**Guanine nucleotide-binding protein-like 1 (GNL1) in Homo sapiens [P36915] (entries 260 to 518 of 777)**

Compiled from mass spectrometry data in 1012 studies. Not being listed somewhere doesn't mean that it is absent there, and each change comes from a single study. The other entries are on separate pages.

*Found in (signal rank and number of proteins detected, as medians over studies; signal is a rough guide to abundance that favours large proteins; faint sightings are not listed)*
  brainstem: rank 1600 of 4000 (1 study)
  HaCaT cells: rank 1700 of 4900 (6 studies, 1200 to 2200)
  pericytes (Homo sapiens with Severe acute respiratory syndrome coronavirus 2): rank 2000 of 6500 (1 study)
  exocrine pancreas parenchyma: rank 1900 of 5900 (1 study)
  prostate cancer cells: rank 2300 of 8400 (2 studies, 1900 to 2600)
  TT cells: rank 2200 of 8100 (1 study)
  SK-N-BE(2) cells: rank 2000 of 6600 (2 studies, 1600 to 2400)
  P12-ICHIKAWA cells: rank 1400 of 3300 (1 study)
  brainstem organoids: rank 1400 of 3000 (1 study)
  transplanted colon organoids: rank 1700 of 4700 (1 study)
  diffuse intrinsic pontine glioma cells: rank 1300 of 2600 (1 study)
  osteosarcoma cells: rank 2100 of 7100 (1 study)
  oral squamous cell carcinoma: rank 1700 of 4600 (1 study)
  colon goblet cells: rank 2100 of 6800 (1 study)
  germinal vesicle oocytes: rank 2000 of 6000 (1 study)
  MCF-7 cells: rank 1800 of 5200 (26 studies, middle half 1400 to 2200)
  LM3 cells: rank 1800 of 5300 (1 study)
  mesenchymal stem cells: rank 2000 of 6300 (3 studies, 1900 to 2600)
  CD34+ bone marrow cells: rank 1600 of 4100 (1 study)
  PNT1A cells: rank 1800 of 5300 (1 study)
  HPAF-II cells: rank 1800 of 4900 (1 study)
  chronic lymphocytic leukemia cells: rank 1600 of 3800 (3 studies, 1400 to 1700)
  cortical plate: rank 1300 of 2600 (1 study)
  RD cells: rank 2200 of 7700 (2 studies, 1900 to 2600)
  glioblastoma tumor: rank 1400 of 3100 (1 study)
  ventricular zone: rank 1300 of 2600 (1 study)
  bladder cancer cell lines: rank 1800 of 4900 (1 study)
  HaCaT cells (Homo sapiens with Human alphaherpesvirus 1): rank 1900 of 5800 (1 study)
  HEK293T cells: rank 1900 of 5500 (40 studies, middle half 1700 to 2200)
  blastocyst: rank 1900 of 5800 (1 study)
  PC-3 cells: rank 2000 of 6400 (9 studies, middle half 2000 to 2100)
  iPSC-derived cardiac cells: rank 2100 of 6800 (1 study)
  kidney tubulointerstitium: rank 2100 of 6800 (1 study)
  iPSC-derived podocytes: rank 1500 of 3400 (1 study)
  ES-2 cells: rank 1800 of 4800 (1 study)
  OV81.2 cells: rank 2200 of 7200 (1 study)
  Huh7 cells (Homo sapiens with Severe acute respiratory syndrome coronavirus 2): rank 2000 of 5900 (2 studies, 1600 to 2400)
  trophectoderm-like cells: rank 2400 of 8600 (1 study)
  AML cells: rank 2000 of 5700 (2 studies, 1900 to 2000)
  LPS141 cells: rank 2100 of 6600 (1 study)
  OCI-AML2 cells: rank 1900 of 5200 (2 studies, 1500 to 2300)
  AsPC-1 cells: rank 1900 of 5300 (2 studies)
  iPSC-derived endothelial cells: rank 2100 of 6700 (1 study)
  lung: rank 1900 of 5300 (6 studies, 1300 to 3000)
  dental pulp stem cells: rank 1700 of 4400 (1 study)
  occipital cortex: rank 1600 of 3800 (1 study)
  MEL202 R625G-DEG cells: rank 2300 of 7900 (1 study)
  Huh7 cells (Homo sapiens with MERS coronavirus): rank 2200 of 6900 (1 study)
  A375 cells: rank 2000 of 5900 (12 studies, middle half 1700 to 2300)
  LOUCY cells: rank 1600 of 3600 (1 study)
  SK-OV-3 cells: rank 1700 of 4400 (4 studies, 1300 to 2300)
  cervical squamous cell carcinoma cells: rank 2100 of 6300 (1 study)
  iPS cells: rank 1700 of 4300 (3 studies, 1400 to 1700)
  iPSC-derived macrophages: rank 1900 of 5300 (3 studies, 1900 to 2600)
  Purkinje cells: rank 1500 of 3400 (1 study)
  induced neurons: rank 2000 of 5900 (5 studies, 1300 to 2500)
  iPSC-derived midbrain progenitor cells: rank 2200 of 6700 (1 study)
  DKFZ-BT40 cells: rank 2000 of 5600 (1 study)
  breast tumor: rank 1800 of 4600 (5 studies, 1700 to 2800)
  T-ALL cells: rank 2300 of 7500 (1 study)
  skin organoid epidermis: rank 2200 of 7100 (1 study)
  NCI-H838 cells: rank 1500 of 3100 (1 study)
  CD3+ T cells: rank 1500 of 3100 (1 study)
  Flp-In 293 cells: rank 2300 of 7700 (1 study)
  NBL-S cells: rank 1700 of 3900 (1 study)
  LNCaP cells: rank 2100 of 6100 (6 studies, 1400 to 3200)
  HEK293T cells (Homo sapiens with Severe acute respiratory syndrome coronavirus 2): rank 1900 of 5200 (1 study)
  HepG2 cells: rank 2100 of 6000 (20 studies, middle half 1700 to 2300)
  lung adenocarcinoma cells: rank 2300 of 7100 (2 studies, 960 to 3600)
  MCF10A cells: rank 2200 of 6400 (6 studies, 1500 to 2700)
  LS1034 cells: rank 2400 of 7900 (1 study)
  cultured adipocytes: rank 2100 of 6000 (1 study)
  limbal epithelial stem cells: rank 1700 of 4100 (1 study)
  conventional CD4+ T cells: rank 1500 of 3000 (1 study)
  HFF-1 cells: rank 2300 of 7200 (2 studies, 1800 to 2800)
  cancer cell lines: rank 2300 of 6900 (2 studies, 2200 to 2300)
  KG-1 cells: rank 2100 of 6000 (1 study)
  H9 embryonic stem cells: rank 1800 of 4600 (1 study)
  fibroblasts (Homo sapiens with Murine respirovirus): rank 2300 of 7300 (1 study)
  MV4-11 cells: rank 2200 of 6300 (6 studies, 1700 to 2500)
  paraganglioma: rank 1600 of 3500 (1 study)
  jejunal mucosa: rank 2200 of 6400 (1 study)
  regulatory T cells: rank 1500 of 3100 (1 study)
  Mono-Mac-6 cells: rank 2100 of 6000 (1 study)
  neural progenitor cells: rank 2300 of 7300 (3 studies, 2200 to 2400)
  T cells: rank 1800 of 4200 (6 studies, 380 to 2300)
  HEK293 Flp-In cells: rank 2500 of 8400 (1 study)
  B-ALL cells: rank 1200 of 1800 (1 study)
  CHP-212 cells: rank 1200 of 1900 (1 study)
  MCF7 and T47D cells: rank 2400 of 7400 (1 study)
  stem cell-derived cardiomyocyte aggregates: rank 1700 of 4000 (1 study)
  pancreatic duct-like organoids: rank 1900 of 5000 (2 studies, 1600 to 2300)
  KG-1a cells: rank 2100 of 6000 (1 study)
  HPNE cells: rank 1900 of 4900 (1 study)
  leukemic stem/progenitor cells: rank 2400 of 7800 (1 study)
  DLD-1 cells: rank 1700 of 3800 (9 studies, middle half 1400 to 1800)
  1BR3-hTERT cells: rank 2400 of 7400 (1 study)
  epidermis: rank 1400 of 2400 (2 studies)
  kidney organoids: rank 1700 of 3800 (2 studies, 1500 to 2000)
  HL-60 cells: rank 2100 of 5500 (4 studies, 1400 to 2800)
  CHLA-266 cells: rank 1500 of 2700 (1 study)
  jejunal enterocytes: rank 2200 of 6200 (1 study)
  liver sinusoidal endothelial cells: rank 2300 of 6800 (1 study)
  Mast97 cells: rank 2600 of 8700 (1 study)
  dermal lymphatic endothelial cells: rank 1900 of 4600 (1 study)
  gastric cancer cell lines: rank 2400 of 7500 (1 study)
  U251 cells: rank 2100 of 5400 (3 studies, 1900 to 3000)
  ARPE-19 cells: rank 2300 of 6600 (2 studies, 1700 to 2900)
  Panc 10.05 cells: rank 2100 of 5500 (1 study)
  induced regulatory T cells: rank 1700 of 3500 (1 study)
  NCI-H23 cells: rank 2100 of 5400 (2 studies, 1400 to 2800)
  lung microvascular endothelial cells: rank 1900 of 4600 (1 study)
  SW48 cells: rank 1700 of 3400 (1 study)
  T-REx-293 cells: rank 2400 of 7100 (2 studies, 2300 to 2500)
  HFFF2 cells: rank 2300 of 6700 (1 study)
  CCRF-CEM cells: rank 1700 of 3600 (1 study)
  iPSC-derived myoblasts: rank 2200 of 5700 (1 study)
  ovarian carcinoma: rank 1900 of 4400 (1 study)
  HMC3 cells: rank 2600 of 8100 (2 studies, 1900 to 3200)
  colorectal tumor: rank 2300 of 6100 (3 studies, 1900 to 3500)
  A549-hACE2 cells: rank 2400 of 6700 (1 study)
  colorectal cancer organoids: rank 2300 of 6300 (2 studies, 2200 to 2400)
  pancreatic stellate cells: rank 1900 of 4200 (1 study)
  WM239A cells: rank 2400 of 7200 (1 study)
  H1688 cells: rank 1400 of 2200 (1 study)
  SD-1 cells: rank 2200 of 5700 (1 study)
  urothelial cells: rank 2500 of 7500 (1 study)
  liver metastasis: rank 2400 of 7000 (1 study)
  OVCAR-3 cells: rank 2700 of 8700 (2 studies, 1300 to 4100)
  enteroids: rank 2300 of 6300 (1 study)
  PEER cells: rank 1700 of 3400 (1 study)
  Hs 578T cells: rank 2200 of 5600 (2 studies, 2100 to 2300)
  microglia: rank 2500 of 7200 (1 study)
  A549-hACE2 cells (Homo sapiens with Severe acute respiratory syndrome coronavirus 2): rank 2400 of 6700 (1 study)
  RT-112 cells: rank 1500 of 2600 (2 studies, 1300 to 1600)
  KBM-7 cells: rank 2600 of 7500 (1 study)
  MM.1S cells: rank 2200 of 5600 (8 studies, middle half 2000 to 2500)
  SW480 and SW620 cells: rank 1800 of 3700 (1 study)
  bone marrow mesenchymal stem cells: rank 2200 of 5500 (2 studies, 1800 to 2500)
  EOL-1 cells: rank 2300 of 5900 (1 study)
  skin fibroblasts: rank 1900 of 4100 (9 studies, middle half 1400 to 2200)
  SUP-T1 cells: rank 1500 of 2700 (2 studies, 1400 to 1700)
  U937 cells: rank 2200 of 5400 (6 studies, 1900 to 3000)
  NCI-H1975 cells: rank 2200 of 5500 (2 studies, 1600 to 2800)
  hESC-derived organoids: rank 2500 of 7200 (1 study)
  SU-DIPGXIII cells: rank 1500 of 2600 (1 study)
  imBMEP-A cells: rank 1800 of 3500 (1 study)
  urothelial cells (Homo sapiens with BK polyomavirus): rank 2600 of 7500 (1 study)
  WM-266-4 cells: rank 1500 of 2500 (1 study)
  OCI-AML3 cells: rank 2000 of 4300 (3 studies, 1400 to 2500)
  SKOV3-IP1 cells: rank 2400 of 6300 (1 study)
  choroid plexus organoids: rank 2400 of 6300 (1 study)
  meninges: rank 1700 of 3100 (1 study)
  cholangiocytes: rank 2600 of 7500 (1 study)
  colorectal adenoma: rank 2200 of 5200 (2 studies, 1600 to 2800)
  BT-474 cells: rank 2300 of 5800 (4 studies, 1800 to 3100)
  hepatic stellate cells: rank 2400 of 6400 (1 study)
  THP-1 cells (Homo sapiens with Mycobacterium marinum): rank 1700 of 3100 (1 study)
  activated CD4+ T cells: rank 1800 of 3400 (1 study)
  HEL cells: rank 2300 of 5500 (1 study)
  Huh7 cells (Homo sapiens with SARS coronavirus): rank 2500 of 6500 (1 study)
  breast: rank 2500 of 6600 (2 studies, 1200 to 3800)
  EA.hy926 cells: rank 2700 of 7900 (2 studies, 1100 to 4400)
  2102Ep cells: rank 1700 of 3200 (1 study)
  astrocytes: rank 1900 of 4000 (3 studies, 950 to 3700)
  U1 cells (Homo sapiens with Human immunodeficiency virus 1): rank 2500 of 6400 (1 study)
  JeKo-1 cells: rank 2300 of 5500 (1 study)
  bronchial epithelial cells: rank 2300 of 5500 (1 study)
  143B cells: rank 2100 of 4500 (1 study)
  EBC-1 cells: rank 2600 of 7100 (1 study)
  Huh1 cells: rank 2400 of 5900 (2 studies, 2200 to 2500)
  MDA-MB-231 cells: rank 2300 of 5700 (23 studies, middle half 1800 to 2700)
  mammary epithelial and breast cancer cell lines: rank 2000 of 4300 (1 study)
  tumor pericytes: rank 2300 of 5600 (1 study)
  H4 neuroglioma cells: rank 1800 of 3500 (1 study)
  lung tumor: rank 2400 of 5700 (4 studies, 1400 to 3600)
  neural stem cell spheroids: rank 1600 of 2600 (1 study)
  pluripotent stem cells: rank 2400 of 5600 (1 study)
  Kasumi-1 cells: rank 2100 of 4500 (3 studies, 1600 to 2200)
  low-grade serous ovarian carcinoma cell lines: rank 2300 of 5500 (1 study)
  NCI-H292 cells: rank 1400 of 2000 (1 study)
  Ewing sarcoma cells: rank 2700 of 7300 (1 study)
  coronary artery endothelial cells: rank 2200 of 4700 (3 studies, 2000 to 2600)
  Capan-2 cells: rank 2200 of 4900 (1 study)
  Tig120 fibroblasts: rank 1800 of 3500 (1 study)
  stratum corneum: rank 1900 of 3500 (1 study)
  skin: rank 2000 of 4000 (6 studies, 1200 to 2600)
  cytotrophoblast progenitor cells: rank 1700 of 2900 (1 study)
  PANC-1 and stellate cell co-culture: rank 1500 of 2200 (1 study)
  BeWo b30 cells: rank 2000 of 4000 (1 study)
  umbilical vein endothelial cells: rank 2400 of 5900 (3 studies, 1700 to 2500)
  N/TERT keratinocytes: rank 2200 of 4700 (1 study)
  prostate cancer organoids: rank 2700 of 7100 (1 study)
  metastatic pancreatic ductal adenocarcinoma tumor: rank 2700 of 7000 (1 study)
  SK-BR-3 cells: rank 2400 of 5700 (2 studies, 980 to 3800)
  TEX cells: rank 2600 of 6800 (1 study)
  endothelial cells: rank 2100 of 4300 (1 study)
  tear fluid: rank 1800 of 3200 (2 studies, 1700 to 2000)
  renal proximal tubular epithelial cells (Homo sapiens with BK polyomavirus): rank 2800 of 7500 (1 study)
  low-density neutrophils: rank 1800 of 3100 (1 study)
  renal proximal tubular epithelial cells: rank 2800 of 7500 (1 study)
  bone marrow stromal stem cells: rank 2000 of 3700 (1 study)
  SK-MEL-147 cells: rank 2900 of 8000 (1 study)
  stem cell-derived cerebral organoids: rank 2400 of 5600 (1 study)
  PL-21 cells: rank 2500 of 5700 (1 study)
  SK-N-SH cells (Homo sapiens with Japanese encephalitis virus): rank 1800 of 3200 (1 study)
  HPDE cells: rank 1600 of 2500 (1 study)
  synovial membrane: rank 2700 of 7000 (1 study)
  peripheral blood mononuclear cells: rank 2500 of 6100 (4 studies, 1400 to 2800)
  embryonic stem cells: rank 2800 of 7200 (5 studies, 2500 to 3000)
  SKM-1 cells: rank 2500 of 6000 (1 study)
  kidney: rank 2400 of 5200 (2 studies, 1700 to 3000)
  A549 cells (Homo sapiens with Simian adenovirus Y25 with Severe acute respiratory syndrome coronavirus 2): rank 2600 of 6400 (1 study)
  NT2-D1 cells: rank 2300 of 4800 (1 study)
  SUM159PT cells: rank 2400 of 5600 (5 studies, 1400 to 3000)
  ERα-CALUX cells: rank 2300 of 4700 (1 study)
  RPE1 cells: rank 2000 of 3800 (4 studies, 1600 to 3100)
  iPSC-derived cardiomyocytes: rank 2700 of 6500 (3 studies, 2300 to 3100)
  intestinal epithelial cell monolayers: rank 2400 of 5500 (1 study)
  HFFF-TERT fibroblasts (Homo sapiens with human cytomegalovirus): rank 2500 of 5800 (1 study)
  keratinocytes: rank 2100 of 4100 (4 studies, 1600 to 2900)
  SIG-M5 cells: rank 2500 of 5800 (1 study)
  OE33 cells: rank 2200 of 4600 (2 studies, 2200 to 2300)
  SK-N-BE(2) cells (Homo sapiens with Human alphaherpesvirus 3): rank 2500 of 5600 (1 study)
  intestine: rank 1700 of 2600 (1 study)
  fibroblasts: rank 2700 of 6800 (5 studies, 1800 to 3200)
  A-498 cells: rank 2900 of 7400 (1 study)
  HFFF-TERT fibroblasts (Homo sapiens with Human betaherpesvirus 5): rank 2800 of 7000 (2 studies, 1900 to 3700)
  naive pluripotent stem cells: rank 2200 of 4300 (1 study)
  frontal lobe: rank 1800 of 3000 (1 study)
  SCC61 cells: rank 1900 of 3300 (1 study)
  IMR-90 cells: rank 2900 of 7500 (1 study)
  bone marrow plasma cells: rank 2200 of 4400 (2 studies, 1800 to 2600)
  OKF6/TERT1 cells: rank 2200 of 4100 (1 study)
  bronchial epithelial cells (Homo sapiens with Severe acute respiratory syndrome coronavirus 2): rank 2400 of 5400 (1 study)
  HFFF-TERT fibroblasts: rank 2800 of 6900 (2 studies, 2600 to 3000)
  platelets: rank 2000 of 3500 (3 studies, 1700 to 2500)
  HMEC-1 cells: rank 1900 of 3300 (1 study)
  MelJuSo cells: rank 2400 of 5000 (2 studies, 2100 to 2700)
  urinary bladder: rank 2300 of 4600 (1 study)
  HMy2.C1R cells: rank 3000 of 7700 (1 study)
  neuroblastoma cells: rank 2100 of 3800 (1 study)
  MIA PaCa-2 cells: rank 2600 of 6100 (9 studies, middle half 2300 to 3000)
  SK-N-SH cells (Homo sapiens with West Nile virus): rank 1900 of 3200 (1 study)
  anterior lens capsule: rank 2500 of 5500 (1 study)
  A549-ACE2 cells (Homo sapiens with Severe acute respiratory syndrome coronavirus 2): rank 2600 of 5700 (3 studies, 2600 to 3300)
  bronchial epithelial cells (Homo sapiens with Severe acute respiratory syndrome-related coronavirus): rank 2500 of 5400 (1 study)
  podocytes: rank 1800 of 2900 (1 study)
  ME-1 cells: rank 2600 of 5800 (1 study)
  ECRF24 cells: rank 2000 of 3300 (1 study)
  pheochromocytoma cells: rank 2100 of 3600 (1 study)
  neuroepithelial stem cells: rank 2000 of 3200 (1 study)
  SK-N-SH cells: rank 2000 of 3300 (1 study)
  ML-2 cells: rank 2600 of 5800 (1 study)
  kidney tubules: rank 2400 of 5000 (1 study)
  Burkitt lymphoma tumor: rank 2400 of 4900 (1 study)
  MCF7-TR cells: rank 1900 of 3100 (1 study)
  KYSE-270 cells: rank 3200 of 8300 (1 study)
  SK-HEP-1 cells: rank 2100 of 3600 (1 study)